TAF12B – Transcription initiation factor TFIID subunit 12b, Arabidopsis thaliana

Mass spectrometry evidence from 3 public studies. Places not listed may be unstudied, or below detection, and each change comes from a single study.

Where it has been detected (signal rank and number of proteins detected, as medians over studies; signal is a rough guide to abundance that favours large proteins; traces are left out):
whole plant | rank 3700 of 10000 (1 study)

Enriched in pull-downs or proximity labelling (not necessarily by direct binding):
GBPL3-TurboID-3HA pull-down vs wild-type control pull-down, in streptavidin pull-downs from biotin-treated 7-day-old Arabidopsis thaliana seedlings: quantified only in GBPL3 bait (n=2)
RGA-TurboID pull-down vs GFP-TurboID control, in streptavidin pull-downs from Arabidopsis thaliana seedlings expressing RGA-TurboID vs streptavidin pull-downs from Arabidopsis thaliana seedlings expressing GFP-TurboID: quantified only in RGA-TurboID (n=3)